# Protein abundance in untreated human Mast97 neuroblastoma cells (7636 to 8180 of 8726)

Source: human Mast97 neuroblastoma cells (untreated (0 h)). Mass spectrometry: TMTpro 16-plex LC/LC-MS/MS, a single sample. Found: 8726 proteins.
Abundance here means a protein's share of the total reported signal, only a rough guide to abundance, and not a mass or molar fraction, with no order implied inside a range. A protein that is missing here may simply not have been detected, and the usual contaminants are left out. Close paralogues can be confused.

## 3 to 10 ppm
Ral guanine nucleotide dissociation stimulator (A0A2R8Y471)
Histone deacetylase (A0A3B3IRV1)
ATP-binding cassette sub-family D member 2 (ABCD2)
sn-1-specific diacylglycerol lipase ABHD11 (ABHD11)
Alpha/beta hydrolase domain-containing protein 17B (ABHD17B)
1-acylglycerol-3-phosphate O-acyltransferase ABHD5 (ABHD5)
Ankyrin repeat and BTB/POZ domain-containing protein 2 (ABTB2)
Peroxisomal acyl-coenzyme A oxidase 3 (ACOX3)
Long-chain-fatty-acid--CoA ligase 5 (ACSL5)
Acylphosphatase-2 (ACYP2)
Adenylate cyclase type 9 (ADCY9)
Adhesion G protein-coupled receptor B3 (ADGRB3)
Apoptosis-enhancing nuclease (AEN)
Arf-GAP with GTPase, ANK repeat and PH domain-containing protein 2 (AGAP2)
1-acyl-sn-glycerol-3-phosphate acyltransferase epsilon (AGPAT5)
A-kinase anchor protein 10, mitochondrial (AKAP10)
Alpha-1,3/1,6-mannosyltransferase ALG2 (ALG2)
Alpha-ketoglutarate-dependent dioxygenase alkB homolog 7, mitochondrial (ALKBH7)
AMMECR1-like protein (AMMECR1L)
Angiomotin (AMOT)
Angiomotin-like protein 1 (AMOTL1)
Ankyrin-1 (ANK1)
Mineralization regulator ANKH (ANKH)
Ankyrin repeat domain-containing protein 34A (ANKRD34A)
AP-4 complex subunit mu-1 (AP4M1)
AP-5 complex subunit mu-1 (AP5M1)
Amyloid beta precursor like protein 1 (APLP1)
Activity-regulated cytoskeleton-associated protein (ARC)
Rho GTPase-activating protein 45 (ARHGAP45)
ADP-ribosylation factor-like protein 2-binding protein (ARL2BP)
ADP-ribosylation factor-like protein 4D (ARL4D)
ADP-ribosylation factor-like protein 5A (ARL5A)
Sarcoplasmic/endoplasmic reticulum calcium ATPase regulator ARLN (ARLN)
Aryl hydrocarbon receptor nuclear translocator 2 (ARNT2)
Arylsulfatase A (ARSA)
Arylsulfatase K (ARSK)
Ankyrin repeat and SOCS box protein 8 (ASB8)
Acid-sensing ion channel 1 (ASIC1)
Probable bifunctional dTTP/UTP pyrophosphatase/methyltransferase protein (ASMTL)
Asparagine synthetase domain-containing protein 1 (ASNSD1)
Polyamine-transporting ATPase 13A2 (ATP13A2)
V-type proton ATPase subunit G 2 (ATP6V1G2)
ATP synthase protein 8 (ATP8)
Ataxin-7 (ATXN7)
Ataxin-7-like protein 1 (ATXN7L1)
Methylglutaconyl-CoA hydratase, mitochondrial (AUH)
5-azacytidine-induced protein 2 (AZI2)
cDNA FLJ16244 fis, clone HCHON2000508, highly similar to TBC1 domain family member 2 (B3KY99)
G protein-coupled receptor kinase (B4DPB3)
cDNA FLJ57587, highly similar to Synapsin-3 (B4DTE0)
cDNA FLJ56310, highly similar to D-2-hydroxyglutarate dehydrogenase, mitochondrial (B4E3K7)
cDNA FLJ58721, highly similar to RAC-beta serine/threonine-protein kinase (EC2.7.11.1) (B7Z8Z9)
RNA 5'-monophosphate methyltransferase (BCDIN3D)
D-beta-hydroxybutyrate dehydrogenase, mitochondrial (BDH1)
Transcription factor TFIIIB component B'' homolog (BDP1)
Biglycan (BGN)
Protein bicaudal C homolog 1 (BICC1)
BRD4-interacting chromatin-remodeling complex-associated protein-like (BICRAL)
BCL2/adenovirus E1B 19 kDa protein-interacting protein 2 (BNIP2)
BLOC-1-related complex subunit 5 (BORCS5)
BLOC-1-related complex subunit 7 (BORCS7)
BLOC-1-related complex subunit 8 (BORCS8)
BRI3-binding protein (BRI3BP)
Breast cancer metastasis-suppressor 1 (BRMS1)
Seipin (BSCL2)
BSD domain-containing protein 1 (BSDC1)
Butyrophilin subfamily 3 member A3 (BTN3A3)
Uncharacterized protein C6orf47 (C6orf47)
UPF0598 protein C8orf82 (C8orf82)
Cell adhesion molecule 3 (CADM3)
Chromobox protein homolog 6 (CBX6)
Coiled-coil domain-containing protein 102A (CCDC102A)
Coiled-coil domain-containing protein 69 (CCDC69)
G1/S-specific cyclin-D3 (CCND3)
Endosialin (CD248)
Cell division cycle-associated protein 3 (CDCA3)
Cell division cycle-associated 7-like protein (CDCA7L)
Cyclin-dependent kinase 19 (CDK19)
DNA replication factor Cdt1 (CDT1)
Centromere protein K (CENPK)
Centromere protein O (CENPO)
Centromere protein U (CENPU)
Centrosomal protein of 164 kDa (CEP164)
Centrosomal protein of 68 kDa (CEP68)
Centrosomal protein of 72 kDa (CEP72)
Cilia- and flagella-associated protein 97 (CFAP97)
Cingulin-like protein 1 (CGNL1)
E3 ubiquitin-protein ligase CHFR (CHFR)
Choline kinase alpha (CHKA)
Protein Churchill (CHURC1)
Probable cytosolic iron-sulfur protein assembly protein CIAO1 (CIAO1)
Cartilage intermediate layer protein 2 (CILP2)
H(+)/Cl(-) exchange transporter 6 (CLCN6)
CAP-Gly domain-containing linker protein 4 (CLIP4)
Dual specificity protein kinase CLK1 (CLK1)
Clavesin-1 (CLVS1)
Consortin (CNST)
Contactin-2 (CNTN2)
Contactin-associated protein-like 2 (CNTNAP2)
COMM domain-containing protein 1 (COMMD1)
Heme A synthase COX15 (COX15)
Cytochrome c oxidase assembly protein COX20, mitochondrial (COX20)
Cytoplasmic polyadenylation element-binding protein 3 (CPEB3)
Ciliogenesis and planar polarity effector 1 (CPLANE1)
Protein cramped-like (CRAMP1)
Chondroitin sulfate proteoglycan 4 (CSPG4)
Cathepsin F (CTSF)
Cytochrome P450 2U1 (CYP2U1)
Disabled homolog 1 (DAB1)
DDB1- and CUL4-associated factor 11 (DCAF11)
Netrin receptor DCC (DCC)
DCN1-like protein 4 (DCUN1D4)
Dendrin (DDN)
DENN domain-containing protein 11 (DENND11)
DENN domain-containing protein 4B (DENND4B)
GATOR complex protein DEPDC5 (DEPDC5)
Derlin-2 (DERL2)
DET1 homolog (DET1)
Diacylglycerol kinase delta (DGKD)
Diacylglycerol kinase iota (DGKI)
Deoxyguanosine kinase, mitochondrial (DGUOK)
DIS3-like exonuclease 1 (DIS3L)
2-phosphoxylose phosphatase 1 (DKFZp434B2119)
Zinc finger protein 106 (DKFZp451A177)
Uncharacterized protein DKFZp451F173 (DKFZp451F173)
Rho GTPase-activating protein 7 (DLC1)
Disks large homolog 4 (DLG4)
Dynein heavy chain 10, axonemal (DNAH10)
DnaJ homolog subfamily B member 14 (DNAJB14)
Zinc finger protein neuro-d4 (DPF1)
Dymeclin (DYM)
Cytoplasmic dynein 2 intermediate chain 2 (DYNC2I2)
Transcription factor E2F2 (E2F2)
Receptor-binding cancer antigen expressed on SiSo cells (EBAG9)
Endonuclease/exonuclease/phosphatase family domain-containing protein 1 (EEPD1)
Eukaryotic translation initiation factor 2-alpha kinase 1 (EIF2AK1)
ER membrane protein complex subunit 6 (EMC6)
EMC6_3572398_124aa
EMILIN-3 (EMILIN3)
Enkurin domain-containing protein 1 (ENKD1)
Ectonucleoside triphosphate diphosphohydrolase 4 (ENTPD4)
Nucleoside diphosphate phosphatase ENTPD5 (ENTPD5)
DNA excision repair protein ERCC-6 (ERCC6)
ERO1-like protein beta (ERO1B)
N-acetyltransferase ESCO2 (ESCO2)
Exosome complex component RRP40 (EXOSC3)
Protein phosphatase EYA1 (EYA1)
Histone-lysine N-methyltransferase EZH1 (EZH1)
Fumarylacetoacetase (FAH)
FAM102B_109102804_437aa
Protein FAM184A (FAM184A)
Protein FAM200C (FAM200C)
Protein FAM53C (FAM53C)
Protein FAM83D (FAM83D)
Leucine repeat adapter protein 25 (FAM89B)
Fanconi-associated nuclease 1 (FAN1)
Fanconi anemia group G protein (FANCG)
FAST kinase domain-containing protein 1, mitochondrial (FASTKD1)
F-box/LRR-repeat protein 12 (FBXL12)
F-box/WD repeat-containing protein 5 (FBXW5)
L-fucose kinase (FCSK)
Polyphosphoinositide phosphatase (FIG4)
Folliculin (FLCN)
Folliculin-interacting protein 2 (FNIP2)
Forkhead box protein N2 (FOXN2)
Forkhead box protein O3B (FOXO3B)
Forkhead box protein O6 (FOXO6)
FERM and PDZ domain-containing protein 1 (FRMPD1)
Protein furry homolog (FRY)
Follistatin-related protein 1 (FSTL1)
Frizzled-2 (FZD2)
Galactose-3-O-sulfotransferase 3 (GAL3ST3)
N-acetylgalactosamine-6-sulfatase (GALNS)
Polypeptide N-acetylgalactosaminyltransferase 14 (GALNT14)
Galactose-1-phosphate uridylyltransferase (GALT)
GRB2-associated and regulator of MAPK protein 2 (GAREM2)
Transcription factor GATA-4 (GATA4)
Glycine cleavage system H protein, mitochondrial (GCSH)
Growth/differentiation factor 15 (GDF15)
Golgi to ER traffic protein 4 homolog (GET4)
Guanine nucleotide-binding protein subunit beta-like protein 1 (GNB1L)
EKC/KEOPS complex subunit GON7 (GON7)
Golgi reassembly-stacking protein 1 (GORASP1)
Vasculin (GPBP1)
Protein GPR107 (GPR107)
Golgi pH regulator A (GPR89A)
Glutamate receptor 2 (GRIA2)
Glutamate receptor 4 (GRIA4)
Transcription initiation factor IIA subunit 1 (GTF2A1)
General transcription factor IIH subunit 2 (GTF2H2)
Guanylate cyclase soluble subunit alpha-1 (GUCY1A1)
Glucoside xylosyltransferase 1 (GXYLT1)
Serine/threonine-protein kinase haspin (HASPIN)
Guanosine-3',5'-bis(diphosphate) 3'-pyrophosphohydrolase MESH1 (HDDC3)
Adenosine 5'-monophosphoramidase HINT3 (HINT3)
3-hydroxy-3-methylglutaryl-CoA lyase, cytoplasmic (HMGCLL1)
Hyccin 2 (HYCC2)
DNA-binding protein inhibitor ID-1 (ID1)
Intraflagellar transport protein 22 homolog (IFT22)
Intraflagellar transport protein 43 homolog (IFT43)
Interleukin-6 receptor subunit beta (IL6ST)
Innate immunity activator protein (INAVA)
Inhibitor of growth protein 5 (ING5)
Chromatin-remodeling ATPase INO80 (INO80)
Inositol polyphosphate-5-phosphatase A (INPP5A)
Phosphatidylinositol 4,5-bisphosphate 5-phosphatase A (INPP5J)
Insulinoma-associated protein 1 (INSM1)
IQ motif and SEC7 domain-containing protein 2 (IQSEC2)
Interleukin-1 receptor-associated kinase 1 (IRAK1)
KICSTOR complex protein ITFG2 (ITFG2)
Integrin alpha-8 (ITGA8)
2-oxoglutarate and iron-dependent oxygenase JMJD4 (JMJD4)
Zinc finger protein 284 (K7ENM7)
Katanin-interacting protein (KATNIP)
Kazrin (KAZN)
Kelch repeat and BTB domain-containing protein 4 (KBTBD4)
Voltage-gated inwardly rectifying potassium channel KCNH2 (KCNH2)
BTB/POZ domain-containing protein KCTD21 (KCTD21)
Protein moonraker (KIAA0753)
Uncharacterized protein KIAA2012 (KIAA2012)
Kinesin-like protein KIFC3 (KIFC3)
Mast/stem cell growth factor receptor Kit (KIT)
Krueppel-like factor 12 (KLF12)
Krueppel-like factor 16 (KLF16)
KxDL motif-containing protein 1 (KXD1)
Kynurenine--oxoglutarate transaminase 1 (KYAT1)
EKC/KEOPS complex subunit LAGE3 (LAGE3)
Serine/threonine-protein kinase LATS1 (LATS1)
Galectin-3 (LGALS3)
Protein lin-37 homolog (LIN37)
LIX1-like protein (LIX1L)
Uncharacterized protein (LOC122526780)
Lipoprotein lipase (LPL)
Leucine-rich repeat and fibronectin type-III domain-containing protein 2 (LRFN2)
Ligand-dependent nuclear receptor-interacting factor 1 (LRIF1)
Low-density lipoprotein receptor-related protein 11 (LRP11)
Low-density lipoprotein receptor-related protein 5 (LRP5)
Leucine-rich repeat-containing protein 4C (LRRC4C)
Volume-regulated anion channel subunit LRRC8D (LRRC8D)
U6 snRNA-associated Sm-like protein LSm1 (LSM1)
Mucosa-associated lymphoid tissue lymphoma translocation protein 1 (MALT1)
Mastermind-like protein 2 (MAML2)
Mitogen-activated protein kinase kinase kinase 2 (MAP3K2)
N6-Methyl-AMP deaminase (MAPDA)
C-Jun-amino-terminal kinase-interacting protein 2 (MAPK8IP2)
Target of rapamycin complex 2 subunit MAPKAP1 (MAPKAP1)
E3 ubiquitin-protein ligase MARCHF7 (MARCHF7)
Myc-associated zinc finger protein (MAZ)
Calcium uniporter regulatory subunit MCUb, mitochondrial (MCUB)
Mediator of RNA polymerase II transcription subunit 31 (MED31)
N(6)-adenosine-methyltransferase non-catalytic subunit METTL14 (METTL14)
rRNA N(6)-adenosine-methyltransferase METTL5 (METTL5)
tRNA N(3)-cytidine methyltransferase METTL8, mitochondrial (METTL8)
Alpha-1,3-mannosyl-glycoprotein 4-beta-N-acetylglucosaminyltransferase B (MGAT4B)
E3 ubiquitin-protein ligase MGRN1 (MGRN1)
Uroporphyrinogen-III synthase (Mgu)
[F-actin]-monooxygenase MICAL2 (MICAL2)
Probable ubiquitin carboxyl-terminal hydrolase MINDY-4 (MINDY4)
Methylcytosine dioxygenase TET (MLL-TET1)
Protein MMS22-like (MMS22L)
Molybdenum cofactor biosynthesis protein 1 (MOCS1)
Molybdopterin synthase catalytic subunit (MOCS2)
Vacuolar fusion protein MON1 homolog A (MON1A)
rRNA methyltransferase 1, mitochondrial (MRM1)
Maestro heat-like repeat-containing protein family member 1 (MROH1)
Large ribosomal subunit protein mL42 (MRPL42)
MSL complex subunit 3B (MSL3B)
Mitochondrial fission regulator 1 (MTFR1)
Mitochondrial fission regulator 1-like (MTFR1L)
Methylenetetrahydrofolate reductase (NADPH) (MTHFR)
Peptide chain release factor 1-like, mitochondrial (MTRF1L)
Microtubule-associated tumor suppressor candidate 2 (MTUS2)
Mitochondrial ubiquitin ligase activator of NFKB 1 (MUL1)
Myosin-4 (MYH4)
Myosin light chain kinase, smooth muscle (MYLK)
NEDD4-binding protein 2-like 1 (N4BP2L1)
Arylamine N-acetyltransferase 1 (NAT1)
Protein NDRG1 (NDRG1)
Bifunctional heparan sulfate N-deacetylase/N-sulfotransferase 1 (NDST1)
NADH dehydrogenase [ubiquinone] 1 beta subcomplex subunit 7 (NDUFB7)
Nebulette (NEBL)
Nectin-2 (NECTIN2)
NFAT5_69600141_102aa
NFATC2-interacting protein (NFATC2IP)
Nuclear factor of activated T-cells, cytoplasmic 3 (NFATC3)
Nuclear transcription factor Y subunit beta (NFYB)
Neuroligin-1 (NLGN1)
Neurogenic locus notch homolog protein 1 (NOTCH1)
Neural proliferation differentiation and control protein 1 (NPDC1)
Ribosyldihydronicotinamide dehydrogenase [quinone] (NQO2)
Neuropilin-1 (NRP1)
Outer dynein arm-docking complex subunit 4 (ODAD4)
Noelin-3 (OLFM3)
Optic atrophy 3 protein (OPA3)
Oligophrenin-1 (OPHN1)
Platelet-activating factor acetylhydrolase 2, cytoplasmic (PAFAH2)
Paralemmin-3 (PALM3)
Pannexin-1 (PANX1)
Partitioning defective 6 homolog beta (PARD6B)
InaD-like protein (PATJ)
Pterin-4-alpha-carbinolamine dehydratase 2 (PCBD2)
Protocadherin-9 (PCDH9)
Protocadherin alpha-1 (PCDHA1)
Protocadherin alpha-8 (PCDHA8)
Protocadherin beta-12 (PCDHB12)
Protocadherin beta-16 (PCDHB16)
Protocadherin beta-2 (PCDHB2)
Protocadherin gamma-B7 (PCDHGB7)
Polycomb group RING finger protein 3 (PCGF3)
3',5'-cyclic-AMP phosphodiesterase 4D (PDE4D)
PDZ and LIM domain protein 2 (PDLIM2)
PDZ domain-containing protein 11 (PDZD11)
6-phosphofructo-2-kinase/fructose-2,6-bisphosphatase 3 (PFKFB3)
6-phosphofructo-2-kinase/fructose-2,6-bisphosphatase 4 (PFKFB4)
Phosphatase and actin regulator 2 (PHACTR2)
Phagosome assembly factor 1 (PHAF1)
Phosphorylase b kinase gamma catalytic chain, liver/testis isoform (PHKG2)
Pleckstrin homology-like domain family B member 2 (PHLDB2)
Phytanoyl-CoA dioxygenase, peroxisomal (PHYH)
E3 SUMO-protein ligase PIAS2 (PIAS2)
Phosphatidylinositol N-acetylglucosaminyltransferase subunit Q (PIGQ)
Phosphoinositide 3-kinase adapter protein 1 (PIK3AP1)
Phosphatidylinositol 3-kinase regulatory subunit gamma (PIK3R3)
Lysosomal phospholipase A and acyltransferase (PLA2G15)
Pleckstrin homology domain-containing family A member 8 (PLEKHA8)
Pleckstrin homology domain-containing family G member 5 (PLEKHG5)
Pleckstrin homology domain-containing family M member 3 (PLEKHM3)
Procollagen-lysine,2-oxoglutarate 5-dioxygenase 2 (PLOD2)
Podocalyxin (PODXL)
DNA polymerase iota (POLI)
DNA-directed RNA polymerase III subunit RPC10 (POLR3K)
Ribonuclease P protein subunit p20 (POP7)
Protein phosphatase 1 regulatory subunit 37 (PPP1R37)
Protein phosphatase 1 regulatory subunit 3E (PPP1R3E)
Lysosomal thioesterase PPT2 (PPT2)
PR domain-containing protein 11 (PRDM11)
PR domain zinc finger protein 8 (PRDM8)
PRELI domain containing protein 3B (PRELID3B)
Serine/threonine-protein kinase D2 (PRKD2)
Protein arginine N-methyltransferase 7 (PRMT7)
Vitamin K-dependent protein S (PROS1)
Prospero homeobox protein 2 (PROX2)
Prostacyclin synthase (PTGIS)
Tyrosine-protein phosphatase non-receptor type 4 (PTPN4)
Receptor-type tyrosine-protein phosphatase delta (PTPRD)
Receptor-type tyrosine-protein phosphatase gamma (PTPRG)
tRNA pseudouridine synthase-like 1 (PUSL1)
2-phosphoxylose phosphatase 1 (PXYLP1)
Chromatin remodeling factor CHROM2 (Q5JB41)
cDNA FLJ11867 fis, clone HEMBA1006976, weakly similar to H.sapiens Gal-beta(1-3/1-4)GlcNAc alpha-2.3-sialyltransferase (Q9HAA9)
Sulfhydryl oxidase 1 (QSOX1)
DNA repair and recombination protein RAD54-like (RAD54L)
Ran-binding protein 17 (RANBP17)
Rap1 GTPase-activating protein 1 (RAP1GAP)
Rap guanine nucleotide exchange factor 1 (RAPGEF1)
Ras association domain-containing protein 3 (RASSF3)
RB-associated KRAB zinc finger protein (RBAK)
Ribosomal biogenesis factor (RBIS)
RNA-binding protein 20 (RBM20)
RNA-binding motif, single-stranded-interacting protein 2 (RBMS2)
Arginine-glutamic acid dipeptide repeats protein (RERE)
Retroelement silencing factor 1 (RESF1)
Ral guanine nucleotide dissociation stimulator-like 2 (RGL2)
Regulator of G-protein signaling 3 (RGS3)
Inactive rhomboid protein 2 (RHBDF2)
Rhophilin-2 (RHPN2)
Regulator of microtubule dynamics protein 2 (RMDN2)
E3 ubiquitin-protein ligase RNF126 (RNF126)
E3 ubiquitin-protein ligase RNF170 (RNF170)
Inactive tyrosine-protein kinase transmembrane receptor ROR1 (ROR1)
Nuclear receptor ROR-alpha (RORA)
Ribonuclease P protein subunit p40 (RPP40)
RNA polymerase I-specific transcription initiation factor RRN3 (RRN3)
Regulator of telomere elongation helicase 1 (RTEL1)
Retrotransposon Gag-like protein 6 (RTL6)
Protein CBFA2T1 (RUNX1T1)
AP-4 complex accessory subunit RUSC2 (RUSC2)
Retinoic acid receptor RXR-beta (RXRB)
SAM domain-containing protein SAMSN-1 (SAMSN1)
Scavenger receptor class A member 3 (SCARA3)
Stearoyl-CoA desaturase 5 (SCD5)
Sodium channel protein type 2 subunit alpha (SCN2A)
Sodium channel protein type 4 subunit alpha (SCN4A)
Sodium channel protein type 9 subunit alpha (SCN9A)
Transcriptional repressor scratch 2 (SCRT2)
Succinate dehydrogenase assembly factor 2, mitochondrial (SDHAF2)
Succinate dehydrogenase cytochrome b560 subunit, mitochondrial (SDHC)
Succinate dehydrogenase [ubiquinone] cytochrome b small subunit, mitochondrial (SDHD)
Epimerase family protein SDR39U1 (SDR39U1)
Selenocysteine insertion sequence-binding protein 2-like (SECISBP2L)
Protein adenylyltransferase SelO, mitochondrial (SELENOO)
Thioredoxin reductase-like selenoprotein T (SELENOT)
Semaphorin-4D (SEMA4D)
Secretion-regulating guanine nucleotide exchange factor (SERGEF)
Serpin B8 (SERPINB8)
Sideroflexin-4 (SFXN4)
Shugoshin 1 (SGO1)
Shugoshin 2 (SGO2)
Sharpin (SHARPIN)
SHC-transforming protein 1 (SHC1)
SHC SH2 domain-binding protein 1 (SHCBP1)
Protein SHQ1 homolog (SHQ1)
Protein Shroom3 (SHROOM3)
E3 ubiquitin-protein ligase SIAH1 (SIAH1)
NAD-dependent protein deacetylase sirtuin-3, mitochondrial (SIRT3)
Vesicular acetylcholine transporter (SLC18A3)
Peroxisomal membrane protein PMP34 (SLC25A17)
Solute carrier family 25 member 36 (SLC25A36)
Long-chain fatty acid transport protein 2 (SLC27A2)
Proton myo-inositol cotransporter (SLC2A13)
Probable proton-coupled zinc antiporter SLC30A3 (SLC30A3)
Zinc transporter 7 (SLC30A7)
Acetyl-coenzyme A transporter 1 (SLC33A1)
Metal cation symporter ZIP14 (SLC39A14)
Solute carrier family 41 member 3 (SLC41A3)
Choline transporter-like protein 2 (SLC44A2)
Sodium- and chloride-dependent creatine transporter 1 (SLC6A8)
Sodium/calcium exchanger 2 (SLC8A2)
Mothers against decapentaplegic homolog 2 (SMAD2)
snRNA-activating protein complex subunit 2 (SNAPC2)
SNARE-associated protein Snapin (SNAPIN)
Sorting nexin-14 (SNX14)
Sorting nexin-33 (SNX33)
Sterol O-acyltransferase 1 (SOAT1)
Ankyrin repeat domain-containing protein SOWAHC (SOWAHC)
SPARC (SPARC)
Striated muscle preferentially expressed protein kinase (SPEG)
Spindle and centriole-associated protein 1 (SPICE1)
Protein spire homolog 2 (SPIRE2)
Protein sprouty homolog 1 (SPRY1)
SQRDL_45879631_132aa
AMSH-like protease (STAMBPL1)
Signal transducer and activator of transcription 2 (STAT2)
Signal transducer and activator of transcription 6 (STAT6)
Serine/threonine-protein kinase STK11 (STK11)
Serine/threonine-protein kinase 35 (STK35)
CST complex subunit STN1 (STN1)
Stonin-1 (STON1)
Syntaxin-binding protein 5 (STXBP5)
KICSTOR complex protein SZT2 (SZT2)
TGF-beta-activated kinase 1 and MAP3K7-binding protein 3 (TAB3)
TATA box-binding protein-associated factor RNA polymerase I subunit B (TAF1B)
TATA box-binding protein-associated factor RNA polymerase I subunit D (TAF1D)
Transcription initiation factor TFIID subunit 8 (TAF8)
tRNA (guanosine(18)-2'-O)-methyltransferase TARBP1 (TARBP1)
Tax1-binding protein 3 (TAX1BP3)
TBC1 domain family member 10A (TBC1D10A)
TBC1 domain family member 17 (TBC1D17)
TBC1 domain family member 19 (TBC1D19)
TBC1 domain family member 22A (TBC1D22A)
TBC1 domain family member 30 (TBC1D30)
TBC1 domain family member 31 (TBC1D31)
Transcription elongation factor A protein-like 2 (TCEAL2)
Trichoplein keratin filament-binding protein (TCHP)
Tubulin epsilon and delta complex protein 1 (TEDC1)
AP-4 complex accessory subunit Tepsin (TEPSIN)
Calcineurin B homologous protein 3 (TESC)
Transcription factor Dp-2 (TFDP2)
Transcription factor E3 (TFE3)
Transforming growth factor beta-1-induced transcript 1 protein (TGFB1I1)
Homeobox protein TGIF2 (TGIF2)
Delta(14)-sterol reductase TM7SF2 (TM7SF2)
Transmembrane channel-like protein 1 (TMC1)
Transmembrane emp24 domain-containing protein 1 (TMED1)
Transmembrane protein 135 (TMEM135)
Transmembrane protein 169 (TMEM169)
Transmembrane protein 177 (TMEM177)
Transmembrane protein 237 (TMEM237)
Transmembrane protein 94 (TMEM94)
Trimethyllysine dioxygenase, mitochondrial (TMLHE)
Tumor necrosis factor receptor superfamily member 21 (TNFRSF21)
Tensin-1 (TNS1)
Prosalusin (TOR2A)
Thiopurine S-methyltransferase (TPMT)
Thyroid peroxidase (TPO)
TNF receptor-associated factor 4 (TRAF4)
TRAF-type zinc finger domain-containing protein 1 (TRAFD1)
Trafficking kinesin-binding protein 1 (TRAK1)
Trafficking protein particle complex subunit 14 (TRAPPC14)
Tribbles homolog 2 (TRIB2)
E3 ubiquitin-protein ligase TRIM13 (TRIM13)
E3 ubiquitin-protein ligase TRIM35 (TRIM35)
E3 ubiquitin-protein ligase TRIM39 (TRIM39)
Tripartite motif-containing protein 67 (TRIM67)
Mitochondrial tRNA-specific 2-thiouridylase 1 (TRMU)
Short transient receptor potential channel 4-associated protein (TRPC4AP)
18S rRNA aminocarboxypropyltransferase (TSR3)
Tau-tubulin kinase 2 (TTBK2)
Tumor suppressor candidate 2 (TUSC2)
Thioredoxin domain-containing protein 15 (TXNDC15)
Ubiquitin-conjugating enzyme E2 A (UBE2A)
E3 ubiquitin-protein ligase UBR3 (UBR3)
Putative E3 ubiquitin-protein ligase UNKL (UNKL)
Ubiquinol-cytochrome c reductase complex assembly factor 4 (UQCC4)
Ubiquitin carboxyl-terminal hydrolase 31 (USP31)
Ubiquitin carboxyl-terminal hydrolase 54 (USP54)
von Willebrand factor A domain-containing protein 5B2 (VWA5B2)
Wee1-like protein kinase (WEE1)
Protein wntless homolog (WLS)
Telomerase Cajal body protein 1 (WRAP53)
Solute carrier family 53 member 1 (XPR1)
Probable splicing factor YJU2B (YJU2B)
Zinc finger and BTB domain-containing protein 1 (ZBTB1)
Zinc finger and BTB domain-containing protein 38 (ZBTB38)
Zinc finger and BTB domain-containing protein 4 (ZBTB4)
Zinc finger and BTB domain-containing protein 45 (ZBTB45)
Zinc finger and BTB domain-containing protein 5 (ZBTB5)
Zinc finger CCCH domain-containing protein 3 (ZC3H3)
Zinc finger CCHC domain-containing protein 17 (ZCCHC17)
Zinc finger CCHC-type and RNA-binding motif-containing protein 1 (ZCRB1)
AN1-type zinc finger protein 6 (ZFAND6)
Zinc finger protein ZFPM2 (ZFPM2)
Zinc finger protein with KRAB and SCAN domains 4 (ZKSCAN4)
Zinc finger protein 17 (ZNF17)
Zinc finger protein 227 (ZNF227)
Zinc finger protein 250 (ZNF250)
Zinc finger protein 253 (ZNF253)
Zinc finger protein 263 (ZNF263)
Zinc finger protein 282 (ZNF282)
Putative zinc finger protein 286B (ZNF286B)
Zinc finger protein 316 (ZNF316)
Zinc finger protein 33B (ZNF33B)
Zinc finger protein 430 (ZNF430)
Zinc finger protein 432 (ZNF432)
Zinc finger protein 444 (ZNF444)
Zinc finger protein 496 (ZNF496)
Zinc finger protein 518A (ZNF518A)
Zinc finger protein 556 (ZNF556)
Zinc finger protein 574 (ZNF574)
Zinc finger protein 611 (ZNF611)
Zinc finger protein 652 (ZNF652)
Zinc finger protein 654 (ZNF654)
Zinc finger protein 691 (ZNF691)
Zinc finger protein 749 (ZNF749)
Zinc finger protein 808 (ZNF808)
Zinc finger protein 827 (ZNF827)
Zinc finger protein 835 (ZNF835)
Zinc finger protein 850 (ZNF850)
Protein ZNRD2 (ZNRD2)

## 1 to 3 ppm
Cysteine and histidine-rich protein 1 (CYHR1)
Iron-sulfur cluster assembly 2 homolog, mitochondrial (ISCA2)
5'-AMP-activated protein kinase subunit beta-2 (PRKAB2)
PWWP domain-containing protein 2B (PWWP2B)
Solute carrier family 35 member F2 (SLC35F2)
Transmembrane protein 98 (TMEM98)